Macaca mulatta H2BC5 (Histone H2B)

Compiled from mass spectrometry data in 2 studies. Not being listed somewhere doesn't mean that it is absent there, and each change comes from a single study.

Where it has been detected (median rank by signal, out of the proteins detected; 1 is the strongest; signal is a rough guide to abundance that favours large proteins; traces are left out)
heart: no. 720 of 3300 (1 study)

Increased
gestation day 110 vs day 85 [albumin-depleted amniotic fluid from pregnant rhesus macaques]: 2.7x (n=7)

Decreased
gestation day 135 vs day 110 [albumin-depleted amniotic fluid from pregnant rhesus macaques]: 2x (n=7)